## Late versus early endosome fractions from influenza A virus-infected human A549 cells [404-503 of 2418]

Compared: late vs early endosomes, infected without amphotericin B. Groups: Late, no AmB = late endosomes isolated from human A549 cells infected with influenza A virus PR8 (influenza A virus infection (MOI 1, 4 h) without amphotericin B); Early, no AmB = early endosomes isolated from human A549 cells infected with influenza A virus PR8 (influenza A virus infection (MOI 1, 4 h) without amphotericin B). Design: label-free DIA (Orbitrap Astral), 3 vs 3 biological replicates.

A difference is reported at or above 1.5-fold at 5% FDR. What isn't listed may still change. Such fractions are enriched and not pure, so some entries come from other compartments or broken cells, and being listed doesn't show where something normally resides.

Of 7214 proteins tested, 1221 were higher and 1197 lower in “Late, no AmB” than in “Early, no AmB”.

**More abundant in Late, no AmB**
{"Symbol": "ABHD5", "Accession": "Q8WTS1", "Protein": "1-acylglycerol-3-phosphate O-acyltransferase ABHD5", "Factor": "4.7×", "Consistent replicates": "3/3"}
{"Symbol": "TNNC2", "Accession": "P02585", "Protein": "Troponin C, skeletal muscle", "Factor": "4.6×", "Consistent replicates": "3/3"}
{"Symbol": "CRYAB", "Accession": "P02511", "Protein": "Alpha-crystallin B chain", "Factor": "4.6×", "Consistent replicates": "3/3"}
{"Symbol": "LMBRD1", "Accession": "Q9NUN5", "Protein": "Lysosomal cobalamin transport escort protein LMBD1", "Factor": "4.6×", "Consistent replicates": "3/3"}
{"Symbol": "ATP6V1H", "Accession": "Q9UI12", "Protein": "V-type proton ATPase subunit H", "Factor": "4.6×", "Consistent replicates": "3/3"}
{"Symbol": "ARSK", "Accession": "Q6UWY0", "Protein": "Arylsulfatase K", "Factor": "4.6×", "Consistent replicates": "3/3"}
{"Symbol": "ABCD4", "Accession": "O14678", "Protein": "Lysosomal cobalamin transporter ABCD4", "Factor": "4.6×", "Consistent replicates": "3/3"}
{"Symbol": "GSAP", "Accession": "A4D1B5", "Protein": "Gamma-secretase-activating protein", "Factor": "4.6×", "Consistent replicates": "3/3"}
{"Symbol": "TNNT3", "Accession": "P45378", "Protein": "Troponin T, fast skeletal muscle", "Factor": "4.6×", "Consistent replicates": "3/3"}
{"Symbol": "ATP6V0D1", "Accession": "P61421", "Protein": "V-type proton ATPase subunit d 1", "Factor": "4.5×", "Consistent replicates": "3/3"}
{"Symbol": "ORC3", "Accession": "Q9UBD5", "Protein": "Origin recognition complex subunit 3", "Factor": "4.5×", "Consistent replicates": "3/3"}
{"Symbol": "AP5B1", "Accession": "Q2VPB7", "Protein": "AP-5 complex subunit beta-1", "Factor": "4.5×", "Consistent replicates": "3/3"}
{"Symbol": "YA61", "Accession": "Q9NZ23", "Protein": "Drug-sensitive protein 1", "Factor": "4.4×", "Consistent replicates": "3/3"}
{"Symbol": "FUCA2", "Accession": "Q9BTY2", "Protein": "Plasma alpha-L-fucosidase", "Factor": "4.4×", "Consistent replicates": "3/3"}
{"Symbol": "GLMP", "Accession": "Q8WWB7", "Protein": "Glycosylated lysosomal membrane protein", "Factor": "4.4×", "Consistent replicates": "3/3"}
{"Symbol": "SLC25A20", "Accession": "O43772", "Protein": "Mitochondrial carnitine/acylcarnitine carrier protein", "Factor": "4.4×", "Consistent replicates": "3/3"}
{"Symbol": "TMEM184C", "Accession": "Q9NVA4", "Protein": "Transmembrane protein 184C", "Factor": "4.3×", "Consistent replicates": "3/3"}
{"Symbol": "CENPC", "Accession": "Q03188", "Protein": "Centromere protein C", "Factor": "4.3×", "Consistent replicates": "3/3"}
{"Symbol": "APEH", "Accession": "P13798", "Protein": "Acylamino-acid-releasing enzyme", "Factor": "4.3×", "Consistent replicates": "3/3"}
{"Symbol": "FTH1", "Accession": "P02794", "Protein": "Ferritin heavy chain", "Factor": "4.3×", "Consistent replicates": "3/3"}
{"Symbol": "ATP6V1C1", "Accession": "P21283", "Protein": "V-type proton ATPase subunit C 1", "Factor": "4.3×", "Consistent replicates": "3/3"}
{"Symbol": "AP5S1", "Accession": "Q9NUS5", "Protein": "AP-5 complex subunit sigma-1", "Factor": "4.3×", "Consistent replicates": "3/3"}
{"Symbol": "KXD1", "Accession": "Q9BQD3", "Protein": "KxDL motif-containing protein 1", "Factor": "4.3×", "Consistent replicates": "3/3"}
{"Symbol": "MYG1", "Accession": "Q9HB07", "Protein": "MYG1 exonuclease", "Factor": "4.3×", "Consistent replicates": "3/3"}
{"Symbol": "TLR3", "Accession": "O15455", "Protein": "Toll-like receptor 3", "Factor": "4.2×", "Consistent replicates": "3/3"}
{"Symbol": "SLC52A2", "Accession": "Q9HAB3", "Protein": "Solute carrier family 52, riboflavin transporter, member 2", "Factor": "4.2×", "Consistent replicates": "3/3"}
{"Symbol": "SNAPIN", "Accession": "O95295", "Protein": "SNARE-associated protein Snapin", "Factor": "4.2×", "Consistent replicates": "3/3"}
{"Symbol": "SLC35D1", "Accession": "Q9NTN3", "Protein": "Nucleotide sugar transporter SLC35D1", "Factor": "4.2×", "Consistent replicates": "3/3"}
{"Symbol": "ATP8A1", "Accession": "Q9Y2Q0", "Protein": "Phospholipid-transporting ATPase IA", "Factor": "4.2×", "Consistent replicates": "3/3"}
{"Symbol": "NUDT1", "Accession": "P36639", "Protein": "Oxidized purine nucleoside triphosphate hydrolase", "Factor": "4.2×", "Consistent replicates": "3/3"}
{"Symbol": "ATP6V1A", "Accession": "P38606", "Protein": "V-type proton ATPase catalytic subunit A", "Factor": "4.2×", "Consistent replicates": "3/3"}
{"Symbol": "GAPDH", "Accession": "P04406", "Protein": "Glyceraldehyde-3-phosphate dehydrogenase", "Factor": "4.2×", "Consistent replicates": "3/3"}
{"Symbol": "TMEM179B", "Accession": "Q7Z7N9", "Protein": "Transmembrane protein 179B", "Factor": "4.2×", "Consistent replicates": "3/3"}
{"Symbol": "SLC39A1", "Accession": "Q9NY26", "Protein": "Zinc transporter ZIP1", "Factor": "4.2×", "Consistent replicates": "3/3"}
{"Symbol": "OSBPL1A", "Accession": "Q9BXW6", "Protein": "Oxysterol-binding protein-related protein 1", "Factor": "4.2×", "Consistent replicates": "3/3"}
{"Symbol": "LRMDA", "Accession": "Q9H2I8", "Protein": "Leucine-rich melanocyte differentiation-associated protein", "Factor": "4.2×", "Consistent replicates": "3/3"}
{"Symbol": "ACYP2", "Accession": "P14621", "Protein": "Acylphosphatase-2", "Factor": "4.2×", "Consistent replicates": "3/3"}
{"Symbol": "IVD", "Accession": "P26440", "Protein": "Isovaleryl-CoA dehydrogenase, mitochondrial", "Factor": "4.1×", "Consistent replicates": "3/3"}
{"Symbol": "SLC12A9", "Accession": "Q9BXP2", "Protein": "Solute carrier family 12 member 9", "Factor": "4.1×", "Consistent replicates": "3/3"}
{"Symbol": "IL4I1", "Accession": "Q96RQ9", "Protein": "L-amino-acid oxidase", "Factor": "4.1×", "Consistent replicates": "3/3"}
{"Symbol": "SPPL2A", "Accession": "Q8TCT8", "Protein": "Signal peptide peptidase-like 2A", "Factor": "4.1×", "Consistent replicates": "3/3"}
{"Symbol": "COL6A1", "Accession": "P12109", "Protein": "Collagen alpha-1(VI) chain", "Factor": "4×", "Consistent replicates": "3/3"}
{"Symbol": "SLC45A1", "Accession": "Q9Y2W3", "Protein": "Proton-associated sugar transporter A", "Factor": "4×", "Consistent replicates": "3/3"}
{"Symbol": "SAMM50", "Accession": "Q9Y512", "Protein": "Sorting and assembly machinery component 50 homolog", "Factor": "4×", "Consistent replicates": "3/3"}
{"Symbol": "MCOLN1", "Accession": "Q9GZU1", "Protein": "Mucolipin-1", "Factor": "4×", "Consistent replicates": "3/3"}
{"Symbol": "MGAM", "Accession": "O43451", "Protein": "Maltase-glucoamylase", "Factor": "4×", "Consistent replicates": "3/3"}
{"Symbol": "MPV17L2", "Accession": "Q567V2", "Protein": "Mpv17-like protein 2", "Factor": "4×", "Consistent replicates": "3/3"}
{"Symbol": "SPHK2", "Accession": "Q9NRA0", "Protein": "Sphingosine kinase 2", "Factor": "4×", "Consistent replicates": "3/3"}
{"Symbol": "ZFYVE26", "Accession": "Q68DK2", "Protein": "Zinc finger FYVE domain-containing protein 26", "Factor": "4×", "Consistent replicates": "3/3"}
{"Symbol": "SMCR8", "Accession": "Q8TEV9", "Protein": "Guanine nucleotide exchange protein SMCR8", "Factor": "4×", "Consistent replicates": "3/3"}

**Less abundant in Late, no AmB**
{"Gene name": "AFDN", "Protein id": "P55196", "Protein": "Afadin", "Factor": "3×", "Consistent replicates": "3/3"}
{"Gene name": "NHSL1", "Protein id": "Q5SYE7", "Protein": "NHS-like protein 1", "Factor": "3×", "Consistent replicates": "3/3"}
{"Gene name": "TMED10", "Protein id": "P49755", "Protein": "Transmembrane emp24 domain-containing protein 10", "Factor": "3×", "Consistent replicates": "3/3"}
{"Gene name": "SGK3", "Protein id": "Q96BR1", "Protein": "Serine/threonine-protein kinase Sgk3", "Factor": "3×", "Consistent replicates": "2/2"}
{"Gene name": "GALNT11", "Protein id": "Q8NCW6", "Protein": "Polypeptide N-acetylgalactosaminyltransferase 11", "Factor": "3×", "Consistent replicates": "3/3"}
{"Gene name": "CYR61", "Protein id": "Q9UID7", "Protein": "CYR61 protein", "Factor": "3×", "Consistent replicates": "3/3"}
{"Gene name": "PDZD11", "Protein id": "Q5EBL8", "Protein": "PDZ domain-containing protein 11", "Factor": "3×", "Consistent replicates": "3/3"}
{"Gene name": "SEMA3A", "Protein id": "Q14563", "Protein": "Semaphorin-3A", "Factor": "3×", "Consistent replicates": "3/3"}
{"Gene name": "PXYLP1", "Protein id": "Q8TE99", "Protein": "2-phosphoxylose phosphatase 1", "Factor": "2.9×", "Consistent replicates": "3/3"}
{"Gene name": "GRAMD2B", "Protein id": "Q96HH9", "Protein": "GRAM domain-containing protein 2B", "Factor": "2.9×", "Consistent replicates": "2/2"}
{"Gene name": "MYO18A", "Protein id": "Q92614", "Protein": "Unconventional myosin-XVIIIa", "Factor": "2.9×", "Consistent replicates": "3/3"}
{"Gene name": "VWA1", "Protein id": "Q6PCB0", "Protein": "von Willebrand factor A domain-containing protein 1", "Factor": "2.9×", "Consistent replicates": "3/3"}
{"Gene name": "MYL6B", "Protein id": "P14649", "Protein": "Myosin light chain 6B", "Factor": "2.9×", "Consistent replicates": "3/3"}
{"Gene name": "SVIL", "Protein id": "O95425", "Protein": "Supervillin", "Factor": "2.9×", "Consistent replicates": "3/3"}
{"Gene name": "SLC25A17", "Protein id": "O43808", "Protein": "Peroxisomal membrane protein PMP34", "Factor": "2.9×", "Consistent replicates": "3/3"}
{"Gene name": "CNN3", "Protein id": "Q15417", "Protein": "Calponin-3", "Factor": "2.9×", "Consistent replicates": "3/3"}
{"Gene name": "TJP2", "Protein id": "Q9UDY2", "Protein": "Tight junction protein 2", "Factor": "2.9×", "Consistent replicates": "3/3"}
{"Gene name": "RAI14", "Protein id": "Q9P0K7", "Protein": "Ankycorbin", "Factor": "2.8×", "Consistent replicates": "3/3"}
{"Gene name": "TMED9", "Protein id": "Q9BVK6", "Protein": "Transmembrane emp24 domain-containing protein 9", "Factor": "2.8×", "Consistent replicates": "3/3"}
{"Gene name": "GOLM2", "Protein id": "Q6P4E1", "Protein": "Protein GOLM2", "Factor": "2.8×", "Consistent replicates": "3/3"}
{"Gene name": "SPECC1L", "Protein id": "Q69YQ0", "Protein": "Cytospin-A", "Factor": "2.8×", "Consistent replicates": "3/3"}
{"Gene name": "PEX13", "Protein id": "Q92968", "Protein": "Peroxisomal membrane protein PEX13", "Factor": "2.8×", "Consistent replicates": "3/3"}
{"Gene name": "POLB", "Protein id": "P06746", "Protein": "DNA polymerase beta", "Factor": "2.8×", "Consistent replicates": "2/2"}
{"Gene name": "SLC44A3", "Protein id": "Q8N4M1", "Protein": "Choline transporter-like protein 3", "Factor": "2.8×", "Consistent replicates": "3/3"}
{"Gene name": "PKP2", "Protein id": "Q99959", "Protein": "Plakophilin-2", "Factor": "2.8×", "Consistent replicates": "3/3"}
{"Gene name": "POMGNT1", "Protein id": "Q8WZA1", "Protein": "Protein O-linked-mannose beta-1,2-N-acetylglucosaminyltransferase 1", "Factor": "2.8×", "Consistent replicates": "3/3"}
{"Gene name": "EFHD2", "Protein id": "Q96C19", "Protein": "EF-hand domain-containing protein D2", "Factor": "2.8×", "Consistent replicates": "3/3"}
{"Gene name": "APLP2", "Protein id": "Q06481", "Protein": "Amyloid beta precursor like protein 2", "Factor": "2.8×", "Consistent replicates": "3/3"}
{"Gene name": "ERP44", "Protein id": "Q9BS26", "Protein": "Endoplasmic reticulum resident protein 44", "Factor": "2.8×", "Consistent replicates": "3/3"}
{"Gene name": "C1orf122", "Protein id": "Q6ZSJ8", "Protein": "Uncharacterized protein C1orf122", "Factor": "2.8×", "Consistent replicates": "3/3"}
{"Gene name": "NDST2", "Protein id": "P52849", "Protein": "Bifunctional heparan sulfate N-deacetylase/N-sulfotransferase 2", "Factor": "2.8×", "Consistent replicates": "3/3"}
{"Gene name": "PECR", "Protein id": "Q9BY49", "Protein": "Peroxisomal trans-2-enoyl-CoA reductase", "Factor": "2.8×", "Consistent replicates": "3/3"}
{"Gene name": "PGAP4", "Protein id": "Q9BRR3", "Protein": "GPI-N-acetylgalactosamine transferase PGAP4", "Factor": "2.8×", "Consistent replicates": "3/3"}
{"Gene name": "CCN2", "Protein id": "P29279", "Protein": "CCN family member 2", "Factor": "2.8×", "Consistent replicates": "3/3"}
{"Gene name": "MYO1C", "Protein id": "O00159", "Protein": "Unconventional myosin-Ic", "Factor": "2.8×", "Consistent replicates": "3/3"}
{"Gene name": "COBL", "Protein id": "O75128", "Protein": "Protein cordon-bleu", "Factor": "2.8×", "Consistent replicates": "3/3"}
{"Gene name": "ZYX", "Protein id": "Q15942", "Protein": "Zyxin", "Factor": "2.8×", "Consistent replicates": "3/3"}
{"Gene name": "SLC30A5", "Protein id": "Q8TAD4", "Protein": "Proton-coupled zinc antiporter SLC30A5", "Factor": "2.8×", "Consistent replicates": "3/3"}
{"Gene name": "UXS1", "Protein id": "Q8NBZ7", "Protein": "UDP-glucuronic acid decarboxylase 1", "Factor": "2.8×", "Consistent replicates": "3/3"}
{"Gene name": "LYAR", "Protein id": "Q9NX58", "Protein": "Cell growth-regulating nucleolar protein", "Factor": "2.8×", "Consistent replicates": "3/3"}
{"Gene name": "TJP3", "Protein id": "O95049", "Protein": "Tight junction protein ZO-3", "Factor": "2.7×", "Consistent replicates": "3/3"}
{"Gene name": "NIBAN2", "Protein id": "Q96TA1", "Protein": "Protein Niban 2", "Factor": "2.7×", "Consistent replicates": "3/3"}
{"Gene name": "SLC30A4", "Protein id": "O14863", "Protein": "Probable proton-coupled zinc antiporter SLC30A4", "Factor": "2.7×", "Consistent replicates": "2/2"}
{"Gene name": "ENDOG", "Protein id": "Q14249", "Protein": "Endonuclease G, mitochondrial", "Factor": "2.7×", "Consistent replicates": "3/3"}
{"Gene name": "PMS1", "Protein id": "P54277", "Protein": "PMS1 protein homolog 1", "Factor": "2.7×", "Consistent replicates": "2/2"}
{"Gene name": "EPS8", "Protein id": "Q12929", "Protein": "Epidermal growth factor receptor kinase substrate 8", "Factor": "2.7×", "Consistent replicates": "3/3"}
{"Gene name": "RAB11FIP2", "Protein id": "Q7L804", "Protein": "Rab11 family-interacting protein 2", "Factor": "2.7×", "Consistent replicates": "3/3"}
{"Gene name": "CASD1", "Protein id": "Q96PB1", "Protein": "N-acetylneuraminate (7)9-O-acetyltransferase", "Factor": "2.7×", "Consistent replicates": "3/3"}
{"Gene name": "PRKACA", "Protein id": "P17612", "Protein": "cAMP-dependent protein kinase catalytic subunit alpha", "Factor": "2.7×", "Consistent replicates": "3/3"}
{"Gene name": "SCP2", "Protein id": "P22307", "Protein": "Sterol carrier protein 2", "Factor": "2.7×", "Consistent replicates": "3/3"}